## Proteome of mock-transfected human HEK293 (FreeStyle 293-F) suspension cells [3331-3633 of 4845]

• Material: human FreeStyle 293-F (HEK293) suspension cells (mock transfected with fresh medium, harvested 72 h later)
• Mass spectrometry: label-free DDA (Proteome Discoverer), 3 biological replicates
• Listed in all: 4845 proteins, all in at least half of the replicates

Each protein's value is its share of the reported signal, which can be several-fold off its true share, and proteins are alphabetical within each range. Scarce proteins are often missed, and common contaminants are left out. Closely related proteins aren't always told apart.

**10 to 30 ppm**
{"Symbol": "ABCF3", "Description": "ATP-binding cassette sub-family F member 3"}
{"Symbol": "ACBD5", "Description": "Acyl-CoA-binding domain-containing protein 5"}
{"Symbol": "ACSS2", "Description": "Acetyl-coenzyme A synthetase, cytoplasmic"}
{"Symbol": "ACTBL2", "Description": "Beta-actin-like protein 2"}
{"Symbol": "ADA", "Description": "Adenosine deaminase"}
{"Symbol": "AFG2A", "Description": "ATPase family gene 2 protein homolog A"}
{"Symbol": "AGTRAP", "Description": "Type-1 angiotensin II receptor-associated protein"}
{"Symbol": "AIG1", "Description": "Androgen-induced gene 1 protein"}
{"Symbol": "ANAPC5", "Description": "Anaphase-promoting complex subunit 5"}
{"Symbol": "APOE", "Description": "Apolipoprotein E"}
{"Symbol": "ARHGAP5", "Description": "Rho GTPase-activating protein 5"}
{"Symbol": "ARHGEF1", "Description": "Rho guanine nucleotide exchange factor 1"}
{"Symbol": "ARHGEF7", "Description": "Rho guanine nucleotide exchange factor 7"}
{"Symbol": "ARL6IP4", "Description": "ADP-ribosylation factor-like protein 6-interacting protein 4"}
{"Symbol": "ARMC1", "Description": "Armadillo repeat-containing protein 1"}
{"Symbol": "ARMC10", "Description": "Armadillo repeat-containing protein 10"}
{"Symbol": "ARRB1", "Description": "Beta-arrestin-1"}
{"Symbol": "ASL", "Description": "Argininosuccinate lyase"}
{"Symbol": "ATP6V1C1", "Description": "V-type proton ATPase subunit C 1"}
{"Symbol": "ATP6V1F", "Description": "V-type proton ATPase subunit F"}
{"Symbol": "ATXN3", "Description": "Ubiquitinyl hydrolase 1"}
{"Symbol": "BABAM1", "Description": "BRISC and BRCA1-A complex member 1"}
{"Symbol": "BCOR", "Description": "BCL-6 corepressor"}
{"Symbol": "BOLA1", "Description": "BolA-like protein 1"}
{"Symbol": "BRI3BP", "Description": "BRI3-binding protein"}
{"Symbol": "BSDC1", "Description": "BSD domain-containing protein 1"}
{"Symbol": "BUB1B", "Description": "Mitotic checkpoint serine/threonine-protein kinase BUB1 beta"}
{"Symbol": "BUD23", "Description": "18S rRNA (guanine-N(7))-methyltransferase"}
{"Symbol": "C12orf43", "Description": "Protein CUSTOS"}
{"Symbol": "C17orf75", "Description": "Protein Njmu-R1"}
{"Symbol": "C1GALT1C1", "Description": "C1GALT1-specific chaperone 1"}
{"Symbol": "C1R", "Description": "Complement subcomponent C1r"}
{"Symbol": "CA2", "Description": "Carbonic anhydrase 2"}
{"Symbol": "CASP6", "Description": "Caspase-6"}
{"Symbol": "CASP7", "Description": "Caspase-7"}
{"Symbol": "CCDC137", "Description": "Coiled-coil domain-containing protein 137"}
{"Symbol": "CCDC97", "Description": "Coiled-coil domain-containing protein 97"}
{"Symbol": "CD109", "Description": "CD109 antigen"}
{"Symbol": "CDC123", "Description": "Translation initiation factor eIF2 assembly protein"}
{"Symbol": "CDC26", "Description": "Anaphase-promoting complex subunit CDC26"}
{"Symbol": "CDC40", "Description": "Pre-mRNA-processing factor 17"}
{"Symbol": "CDK6", "Description": "Cyclin-dependent kinase 6"}
{"Symbol": "CEP55", "Description": "Centrosomal protein of 55 kDa"}
{"Symbol": "CHD8", "Description": "Chromodomain-helicase-DNA-binding protein 8"}
{"Symbol": "CHGB", "Description": "Secretogranin-1"}
{"Symbol": "CHMP7", "Description": "Charged multivesicular body protein 7"}
{"Symbol": "CHTF18", "Description": "Chromosome transmission fidelity protein 18 homolog"}
{"Symbol": "CIZ1", "Description": "Cip1-interacting zinc finger protein"}
{"Symbol": "CLP1", "Description": "Polyribonucleotide 5'-hydroxyl-kinase Clp1"}
{"Symbol": "CNOT10", "Description": "CCR4-NOT transcription complex subunit 10"}
{"Symbol": "CNPY3", "Description": "Protein canopy homolog 3"}
{"Symbol": "COG5", "Description": "Conserved oligomeric Golgi complex subunit 5"}
{"Symbol": "COG7", "Description": "Conserved oligomeric Golgi complex subunit 7"}
{"Symbol": "COL4A2", "Description": "Collagen alpha-2(IV) chain"}
{"Symbol": "COL6A1", "Description": "Collagen alpha-1(VI) chain"}
{"Symbol": "COMMD2", "Description": "COMM domain-containing protein 2"}
{"Symbol": "COMMD4", "Description": "COMM domain-containing protein 4"}
{"Symbol": "CRBN", "Description": "Protein cereblon"}
{"Symbol": "CRIPT", "Description": "Cysteine-rich PDZ-binding protein"}
{"Symbol": "CSPG4", "Description": "Chondroitin sulfate proteoglycan 4"}
{"Symbol": "CTNNAL1", "Description": "Alpha-catulin"}
{"Symbol": "CWC27", "Description": "Spliceosome-associated protein CWC27 homolog"}
{"Symbol": "DCTN6", "Description": "Dynactin subunit 6"}
{"Symbol": "DERL1", "Description": "Derlin-1"}
{"Symbol": "DHODH", "Description": "Dihydroorotate dehydrogenase (quinone), mitochondrial"}
{"Symbol": "DHX57", "Description": "Putative ATP-dependent RNA helicase DHX57"}
{"Symbol": "DNAH11", "Description": "Dynein heavy chain 11, axonemal"}
{"Symbol": "DNAJC17", "Description": "DnaJ homolog subfamily C member 17"}
{"Symbol": "DUSP12", "Description": "Dual specificity protein phosphatase 12"}
{"Symbol": "DVL2", "Description": "Segment polarity protein dishevelled homolog DVL-2"}
{"Symbol": "ECSIT", "Description": "Evolutionarily conserved signaling intermediate in Toll pathway, mitochondrial"}
{"Symbol": "EIF4ENIF1", "Description": "Eukaryotic translation initiation factor 4E transporter"}
{"Symbol": "ELOVL1", "Description": "Very long chain fatty acid elongase 1"}
{"Symbol": "EMC4", "Description": "ER membrane protein complex subunit 4"}
{"Symbol": "EP300", "Description": "Histone acetyltransferase p300"}
{"Symbol": "EPB41L5", "Description": "Band 4.1-like protein 5"}
{"Symbol": "EPHA4", "Description": "Ephrin type-A receptor 4"}
{"Symbol": "ERAL1", "Description": "GTPase Era, mitochondrial"}
{"Symbol": "ERAP1", "Description": "Endoplasmic reticulum aminopeptidase 1"}
{"Symbol": "ERCC3", "Description": "General transcription and DNA repair factor IIH helicase/translocase subunit XPB"}
{"Symbol": "ERCC4", "Description": "DNA repair endonuclease XPF"}
{"Symbol": "ERGIC2", "Description": "Endoplasmic reticulum-Golgi intermediate compartment protein 2"}
{"Symbol": "F11R", "Description": "Junctional adhesion molecule A"}
{"Symbol": "FAM120B", "Description": "Constitutive coactivator of peroxisome proliferator-activated receptor gamma"}
{"Symbol": "FIBP", "Description": "Acidic fibroblast growth factor intracellular-binding protein"}
{"Symbol": "FKBP9", "Description": "Peptidyl-prolyl cis-trans isomerase FKBP9"}
{"Symbol": "FLRT2", "Description": "Leucine-rich repeat transmembrane protein FLRT2"}
{"Symbol": "FNDC1", "Description": "Fibronectin type III domain-containing protein 1"}
{"Symbol": "GALNT1", "Description": "Polypeptide N-acetylgalactosaminyltransferase 1"}
{"Symbol": "GET4", "Description": "Golgi to ER traffic protein 4 homolog"}
{"Symbol": "GFUS", "Description": "GDP-L-fucose synthase"}
{"Symbol": "GNAI1", "Description": "Guanine nucleotide-binding protein G(i) subunit alpha-1"}
{"Symbol": "GNB1L", "Description": "Guanine nucleotide-binding protein subunit beta-like protein 1"}
{"Symbol": "GOLPH3", "Description": "Golgi phosphoprotein 3"}
{"Symbol": "GPN1", "Description": "GPN-loop GTPase 1"}
{"Symbol": "GPRASP2", "Description": "G-protein coupled receptor-associated sorting protein 2"}
{"Symbol": "GPX4", "Description": "Glutathione peroxidase"}
{"Symbol": "H1-0", "Description": "Histone H1.0"}
{"Symbol": "H1-3", "Description": "Histone H1.3"}
{"Symbol": "HAPLN3", "Description": "Hyaluronan and proteoglycan link protein 3"}
{"Symbol": "HERC4", "Description": "Probable E3 ubiquitin-protein ligase HERC4"}
{"Symbol": "HEXIM1", "Description": "Protein HEXIM1"}
{"Symbol": "HIRIP3", "Description": "HIRA-interacting protein 3"}
{"Symbol": "HMGN1", "Description": "Non-histone chromosomal protein HMG-14"}
{"Symbol": "HMGN3", "Description": "High mobility group nucleosome-binding domain-containing protein 3"}
{"Symbol": "HTT", "Description": "Huntingtin"}
{"Symbol": "IBA57", "Description": "Iron-sulfur cluster assembly factor IBA57, mitochondrial"}
{"Symbol": "ICMT", "Description": "Protein-S-isoprenylcysteine O-methyltransferase"}
{"Symbol": "IMPACT", "Description": "Protein IMPACT"}
{"Symbol": "INF2", "Description": "Inverted formin-2"}
{"Symbol": "IQGAP2", "Description": "Ras GTPase-activating-like protein IQGAP2"}
{"Symbol": "ISCU", "Description": "Iron-sulfur cluster assembly enzyme ISCU"}
{"Symbol": "ITCH", "Description": "E3 ubiquitin-protein ligase"}
{"Symbol": "KCMF1", "Description": "E3 ubiquitin-protein ligase KCMF1"}
{"Symbol": "KIFC1", "Description": "Kinesin-like protein KIFC1"}
{"Symbol": "KLHDC4", "Description": "Kelch domain-containing protein 4"}
{"Symbol": "KNTC1", "Description": "Kinetochore-associated protein 1"}
{"Symbol": "LAGE3", "Description": "EKC/KEOPS complex subunit LAGE3"}
{"Symbol": "LAMA3", "Description": "Laminin subunit alpha-3"}
{"Symbol": "LAMTOR4", "Description": "Late endosomal/lysosomal adaptor and MAPK and MTOR activator 4"}
{"Symbol": "LEO1", "Description": "RNA polymerase-associated protein LEO1"}
{"Symbol": "LNPK", "Description": "Endoplasmic reticulum junction formation protein lunapark"}
{"Symbol": "LRP2", "Description": "Low-density lipoprotein receptor-related protein 2"}
{"Symbol": "LSM14B", "Description": "Protein LSM14 homolog B"}
{"Symbol": "LSM5", "Description": "U6 snRNA-associated Sm-like protein LSm5"}
{"Symbol": "LTV1", "Description": "Protein LTV1 homolog"}
{"Symbol": "LYRM2", "Description": "LYR motif-containing protein 2"}
{"Symbol": "LZTS1", "Description": "Leucine zipper putative tumor suppressor 1"}
{"Symbol": "MACROH2A1", "Description": "Core histone macro-H2A.1"}
{"Symbol": "MAGED1", "Description": "Melanoma-associated antigen D1"}
{"Symbol": "MAPKAPK3", "Description": "MAP kinase-activated protein kinase 3"}
{"Symbol": "MCUR1", "Description": "Mitochondrial calcium uniporter regulator 1"}
{"Symbol": "MED4", "Description": "Mediator of RNA polymerase II transcription subunit 4"}
{"Symbol": "MET", "Description": "Hepatocyte growth factor receptor"}
{"Symbol": "MGA", "Description": "MAX gene-associated protein"}
{"Symbol": "MIOS", "Description": "GATOR2 complex protein MIOS"}
{"Symbol": "MIS18A", "Description": "Protein Mis18-alpha"}
{"Symbol": "MLLT11", "Description": "Protein AF1q"}
{"Symbol": "MLST8", "Description": "Target of rapamycin complex subunit LST8"}
{"Symbol": "MNAT1", "Description": "CDK-activating kinase assembly factor MAT1"}
{"Symbol": "MORC2", "Description": "ATPase MORC2"}
{"Symbol": "MORF4L1", "Description": "Mortality factor 4-like protein 1"}
{"Symbol": "MPP2", "Description": "MAGUK p55 subfamily member 2"}
{"Symbol": "MRPL35", "Description": "Large ribosomal subunit protein bL35m"}
{"Symbol": "MRPL51", "Description": "Large ribosomal subunit protein mL51"}
{"Symbol": "MRPL57", "Description": "Large ribosomal subunit protein mL63"}
{"Symbol": "MRPS21", "Description": "Small ribosomal subunit protein bS21m"}
{"Symbol": "MRTFA", "Description": "Myocardin-related transcription factor A"}
{"Symbol": "MT-ATP8", "Description": "ATP synthase F(0) complex subunit 8"}
{"Symbol": "MTIF2", "Description": "Translation initiation factor IF-2, mitochondrial"}
{"Symbol": "NAA30", "Description": "N-alpha-acetyltransferase 30"}
{"Symbol": "NAGLU", "Description": "Alpha-N-acetylglucosaminidase"}
{"Symbol": "NAPG", "Description": "Gamma-soluble NSF attachment protein"}
{"Symbol": "NBAS", "Description": "NBAS subunit of NRZ tethering complex"}
{"Symbol": "NBN", "Description": "Nibrin"}
{"Symbol": "NCAPG2", "Description": "Condensin-2 complex subunit G2"}
{"Symbol": "NCAPH2", "Description": "Condensin-2 complex subunit H2"}
{"Symbol": "NCSTN", "Description": "Nicastrin"}
{"Symbol": "NDRG2", "Description": "Protein NDRG2"}
{"Symbol": "NECTIN2", "Description": "Nectin-2"}
{"Symbol": "NEK7", "Description": "Serine/threonine-protein kinase Nek7"}
{"Symbol": "NF1", "Description": "Neurofibromin"}
{"Symbol": "NFYC", "Description": "Nuclear transcription factor Y subunit gamma"}
{"Symbol": "NHSL3", "Description": "NHS-like protein 3"}
{"Symbol": "NOL10", "Description": "Nucleolar protein 10"}
{"Symbol": "NPTN", "Description": "Neuroplastin"}
{"Symbol": "NRP2", "Description": "Neuropilin-2"}
{"Symbol": "NSA2", "Description": "Ribosome biogenesis protein NSA2 homolog"}
{"Symbol": "NUBPL", "Description": "Iron-sulfur cluster transfer protein NUBPL"}
{"Symbol": "NUDT1", "Description": "Oxidized purine nucleoside triphosphate hydrolase"}
{"Symbol": "OCIAD2", "Description": "OCIA domain-containing protein 2"}
{"Symbol": "ORC6", "Description": "Origin recognition complex subunit 6"}
{"Symbol": "OTUD4", "Description": "OTU domain-containing protein 4"}
{"Symbol": "OXR1", "Description": "Oxidation resistance protein 1"}
{"Symbol": "PABIR2", "Description": "PABIR family member 2"}
{"Symbol": "PALS1", "Description": "Protein PALS1"}
{"Symbol": "PARD3", "Description": "Partitioning defective 3 homolog"}
{"Symbol": "PCSK5", "Description": "Proprotein convertase subtilisin/kexin type 5"}
{"Symbol": "PCSK6", "Description": "Proprotein convertase subtilisin/kexin type 6"}
{"Symbol": "PCYOX1L", "Description": "Prenylcysteine oxidase-like"}
{"Symbol": "PEX11B", "Description": "Peroxisomal membrane protein 11B"}
{"Symbol": "PLXNB2", "Description": "Plexin-B2"}
{"Symbol": "PNMA2", "Description": "Paraneoplastic antigen Ma2"}
{"Symbol": "POGLUT2", "Description": "Protein O-glucosyltransferase 2"}
{"Symbol": "POLA2", "Description": "DNA polymerase alpha subunit B"}
{"Symbol": "POLE", "Description": "DNA polymerase epsilon catalytic subunit A"}
{"Symbol": "POLR3B", "Description": "DNA-directed RNA polymerase III subunit RPC2"}
{"Symbol": "POLR3C", "Description": "DNA-directed RNA polymerase III subunit RPC3"}
{"Symbol": "PPP2R5C", "Description": "Serine/threonine-protein phosphatase 2A 56 kDa regulatory subunit gamma isoform"}
{"Symbol": "PPT2", "Description": "HCG1999928, isoform CRA_a"}
{"Symbol": "PRKAB1", "Description": "5'-AMP-activated protein kinase subunit beta-1"}
{"Symbol": "PROS1", "Description": "Vitamin K-dependent protein S"}
{"Symbol": "PRUNE1", "Description": "Exopolyphosphatase PRUNE1"}
{"Symbol": "PSAP", "Description": "Prosaposin"}
{"Symbol": "PSEN2", "Description": "Presenilin-2"}
{"Symbol": "PSMG4", "Description": "Proteasome assembly chaperone 4"}
{"Symbol": "PTBP2", "Description": "Polypyrimidine tract-binding protein 2"}
{"Symbol": "PTDSS1", "Description": "Phosphatidylserine synthase 1"}
{"Symbol": "PTER", "Description": "N-acetyltaurine hydrolase"}
{"Symbol": "PTK2", "Description": "Focal adhesion kinase 1"}
{"Symbol": "PTPMT1", "Description": "Phosphatidylglycerophosphatase and protein-tyrosine phosphatase 1"}
{"Symbol": "PURB", "Description": "Transcriptional regulator protein Pur-beta"}
{"Symbol": "QTRT1", "Description": "Queuine tRNA-ribosyltransferase catalytic subunit 1"}
{"Symbol": "RAB2B", "Description": "Ras-related protein Rab-2B"}
{"Symbol": "RAB3B", "Description": "Ras-related protein Rab-3B"}
{"Symbol": "RAB6B", "Description": "Ras-related protein Rab-6B"}
{"Symbol": "RBBP5", "Description": "Retinoblastoma-binding protein 5"}
{"Symbol": "RCC1L", "Description": "RCC1-like G exchanging factor-like protein"}
{"Symbol": "RHOB", "Description": "Rho-related GTP-binding protein RhoB"}
{"Symbol": "RIMOC1", "Description": "RAB7A-interacting MON1-CCZ1 complex subunit 1"}
{"Symbol": "RING1", "Description": "E3 ubiquitin-protein ligase RING1"}
{"Symbol": "RNASEH2C", "Description": "Ribonuclease H2 subunit C"}
{"Symbol": "RNF138", "Description": "E3 ubiquitin-protein ligase RNF138"}
{"Symbol": "RNF185", "Description": ""}
{"Symbol": "RNF7", "Description": "RING-box protein 2"}
{"Symbol": "RP2", "Description": "Protein XRP2"}
{"Symbol": "RWDD1", "Description": "RWD domain-containing protein 1"}
{"Symbol": "SAMD4B", "Description": "Protein Smaug homolog 2"}
{"Symbol": "SBF1", "Description": "Myotubularin-related protein 5"}
{"Symbol": "SCCPDH", "Description": "Saccharopine dehydrogenase-like oxidoreductase"}
{"Symbol": "SCRN3", "Description": "Secernin-3"}
{"Symbol": "SDE2", "Description": "Splicing regulator SDE2"}
{"Symbol": "SDF2", "Description": "Stromal cell-derived factor 2"}
{"Symbol": "SEC22A", "Description": "Vesicle-trafficking protein SEC22a"}
{"Symbol": "SEMA3A", "Description": "Semaphorin-3A"}
{"Symbol": "SENP3", "Description": "Sentrin-specific protease 3"}
{"Symbol": "SERPINB9", "Description": "Serpin B9"}
{"Symbol": "SIRT1", "Description": "NAD-dependent protein deacetylase sirtuin-1"}
{"Symbol": "SIRT2", "Description": "NAD-dependent protein deacetylase sirtuin-2"}
{"Symbol": "SIRT5", "Description": "NAD-dependent protein deacylase sirtuin-5, mitochondrial"}
{"Symbol": "SLC27A2", "Description": "Solute carrier family 27 (Fatty acid transporter), member 2, isoform CRA_b"}
{"Symbol": "SLC29A1", "Description": "Equilibrative nucleoside transporter 1"}
{"Symbol": "SLC37A4", "Description": "Glucose-6-phosphate exchanger SLC37A4"}
{"Symbol": "SLITRK5", "Description": "SLIT and NTRK-like protein 5"}
{"Symbol": "SMG8", "Description": "Nonsense-mediated mRNA decay factor SMG8"}
{"Symbol": "SMIM13", "Description": "Small integral membrane protein 13"}
{"Symbol": "SMIM20", "Description": "Small integral membrane protein 20"}
{"Symbol": "SNRNP27", "Description": "U4/U6.U5 small nuclear ribonucleoprotein 27 kDa protein"}
{"Symbol": "SOAT1", "Description": "Sterol O-acyltransferase 1"}
{"Symbol": "SPAG7", "Description": "Sperm-associated antigen 7"}
{"Symbol": "SPR", "Description": "Sepiapterin reductase"}
{"Symbol": "SPRYD7", "Description": "SPRY domain-containing protein 7"}
{"Symbol": "SRPX", "Description": "Sushi repeat-containing protein SRPX"}
{"Symbol": "STK10", "Description": "Serine/threonine-protein kinase 10"}
{"Symbol": "STX4", "Description": "Syntaxin-4"}
{"Symbol": "STX5", "Description": "Syntaxin-5"}
{"Symbol": "STX8", "Description": "Syntaxin-8"}
{"Symbol": "SUN2", "Description": "SUN domain-containing protein 2"}
{"Symbol": "SURF2", "Description": "Surfeit locus protein 2"}
{"Symbol": "SYPL1", "Description": "Synaptophysin-like protein 1"}
{"Symbol": "TAF5", "Description": "Transcription initiation factor TFIID subunit 5"}
{"Symbol": "TAX1BP3", "Description": "Tax1-binding protein 3"}
{"Symbol": "TBPL1", "Description": "TATA box-binding protein-like 1"}
{"Symbol": "TDRKH", "Description": "Tudor and KH domain-containing protein"}
{"Symbol": "TERF2", "Description": "Telomeric repeat-binding factor 2"}
{"Symbol": "TGFB1", "Description": "Transforming growth factor beta-1 proprotein"}
{"Symbol": "TGFBR3", "Description": "Transforming growth factor beta receptor type 3"}
{"Symbol": "TIMM10", "Description": "Mitochondrial import inner membrane translocase subunit Tim10"}
{"Symbol": "TIMM17B", "Description": "Mitochondrial import inner membrane translocase subunit Tim17-B"}
{"Symbol": "TIMM8B", "Description": "Mitochondrial import inner membrane translocase subunit Tim8 B"}
{"Symbol": "TMEM106B", "Description": "Transmembrane protein 106B"}
{"Symbol": "TMEM263", "Description": "Transmembrane protein 263"}
{"Symbol": "TMEM30A", "Description": "Cell cycle control protein"}
{"Symbol": "TMEM65", "Description": "Transmembrane protein 65"}
{"Symbol": "TMEM70", "Description": "Transmembrane protein 70, mitochondrial"}
{"Symbol": "TMUB1", "Description": "Transmembrane and ubiquitin-like domain-containing protein 1"}
{"Symbol": "TMX3", "Description": "Protein disulfide-isomerase TMX3"}
{"Symbol": "TNPO2", "Description": "Transportin-2"}
{"Symbol": "TOE1", "Description": "Target of EGR1 protein 1"}
{"Symbol": "TOM1", "Description": "Target of Myb1 membrane trafficking protein"}
{"Symbol": "TOM1L1", "Description": "TOM1-like protein 1"}
{"Symbol": "TOMM5", "Description": "Mitochondrial import receptor subunit TOM5 homolog"}
{"Symbol": "TPRKB", "Description": "EKC/KEOPS complex subunit TPRKB"}
{"Symbol": "TRA2A", "Description": "Transformer-2 protein homolog alpha"}
{"Symbol": "TRIM65", "Description": "E3 ubiquitin-protein ligase TRIM65"}
{"Symbol": "TRIP4", "Description": "Activating signal cointegrator 1"}
{"Symbol": "TSR2", "Description": "Pre-rRNA-processing protein TSR2 homolog"}
{"Symbol": "TSSC1", "Description": "EARP and GARP complex-interacting protein 1"}
{"Symbol": "TUBB3", "Description": "Tubulin beta-3 chain"}
{"Symbol": "UBAP2", "Description": "Ubiquitin-associated protein 2"}
{"Symbol": "UBE2D1", "Description": "Ubiquitin-conjugating enzyme E2 D1"}
{"Symbol": "UBE2R2", "Description": "Ubiquitin-conjugating enzyme E2 R2"}
{"Symbol": "UBR2", "Description": "E3 ubiquitin-protein ligase UBR2"}
{"Symbol": "UNK", "Description": "RING finger protein unkempt homolog"}
{"Symbol": "UQCC1", "Description": "Ubiquinol-cytochrome c reductase complex assembly factor 1"}
{"Symbol": "USP16", "Description": "Ubiquitin carboxyl-terminal hydrolase 16"}
{"Symbol": "USP19", "Description": "Ubiquitin carboxyl-terminal hydrolase 19"}
{"Symbol": "VKORC1L1", "Description": "Vitamin K epoxide reductase complex subunit 1-like protein 1"}
{"Symbol": "VPS11", "Description": "Vacuolar protein sorting-associated protein 11 homolog"}
{"Symbol": "VPS51", "Description": "Vacuolar protein sorting-associated protein 51 homolog"}
{"Symbol": "WASH6P", "Description": "WAS protein family homolog 6"}
{"Symbol": "WASL", "Description": "Actin nucleation-promoting factor WASL"}
{"Symbol": "WDR4", "Description": "tRNA (guanine-N(7)-)-methyltransferase non-catalytic subunit WDR4"}
{"Symbol": "WDR45B", "Description": "WD repeat domain phosphoinositide-interacting protein 3"}
{"Symbol": "XPC", "Description": "DNA repair protein complementing XP-C cells"}
{"Symbol": "ZC3H7A", "Description": "Zinc finger CCCH domain-containing protein 7A"}
{"Symbol": "ZCRB1", "Description": "Zinc finger CCHC-type and RNA-binding motif-containing protein 1"}
{"Symbol": "ZFAND6", "Description": "AN1-type zinc finger protein 6"}
{"Symbol": "ZFYVE16", "Description": "Zinc finger FYVE domain-containing protein 16"}
{"Symbol": "ZNF146", "Description": "Zinc finger protein OZF"}
{"Symbol": "ZNF346", "Description": "Zinc finger protein 346"}
{"Symbol": "ZNF598", "Description": "E3 ubiquitin-protein ligase ZNF598"}
{"Symbol": "ZYG11B", "Description": "Protein zyg-11 homolog B"}